Transcriptional regulator, Purine operon repressor (purR), Clostridioides difficile [Q181B6]

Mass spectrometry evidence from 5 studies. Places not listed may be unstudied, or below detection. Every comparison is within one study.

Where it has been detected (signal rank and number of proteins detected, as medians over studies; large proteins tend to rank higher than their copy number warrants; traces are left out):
spores; rank 480 of 1100 (1 study)
cultured cells (Clostridioides difficile with Agathobacter rectalis); rank 620 of 1700 (1 study)
cultured cells; rank 660 of 1600 (3 studies, 540 to 740)

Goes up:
spores vs vegetative cells [spores of Clostridioides difficile 630 vs vegetative cells of Clostridioides difficile 630 grown in culture]: 4.2x (n=3)